Title: hisA (1-(5-phosphoribosyl)-5-[(5-phosphoribosylamino)methylideneamino] imidazole-4-carboxamide isomerase), Proteus mirabilis

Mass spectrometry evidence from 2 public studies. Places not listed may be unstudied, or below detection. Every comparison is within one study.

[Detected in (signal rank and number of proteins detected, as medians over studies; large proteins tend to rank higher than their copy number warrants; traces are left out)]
• biofilm (Proteus mirabilis with Escherichia coli) [no. 1800 of 5300 (1 study)]
• cultured cells [no. 1100 of 1700 (1 study)]
• biofilm (Proteus mirabilis with Enterococcus faecalis) [no. 1900 of 5000 (1 study)]
• biofilm (Proteus mirabilis with Escherichia coli with Enterococcus faecalis) [no. 2300 of 5700 (1 study)]